== Danio rerio chek2 – Serine/threonine-protein kinase Chk2 isoform X1 ==

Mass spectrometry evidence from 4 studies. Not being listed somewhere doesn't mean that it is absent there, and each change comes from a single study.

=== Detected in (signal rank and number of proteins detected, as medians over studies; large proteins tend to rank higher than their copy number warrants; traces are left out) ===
• sperm  #1200 of 4700 (1 study)
• PAC2 cells  #2700 of 6400 (1 study)
• embryo  #3600 of 7700 (1 study)
• larval trunk  #4700 of 6800 (1 study)

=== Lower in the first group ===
• zebrafish PAC2 embryonic cell line cultured cells; day 14 (stationary phase) vs day 8 (exponential phase): 1.8-fold (n=4)
• zebrafish PAC2 embryonic cell line cultured cells; day 28 (late stationary phase) vs day 4 (early exponential phase): 3.2-fold (n=3)
• zebrafish PAC2 embryonic cell line cultured cells; day 18 (early stationary phase) vs day 7 (mid-exponential phase): 2.5-fold (n=3)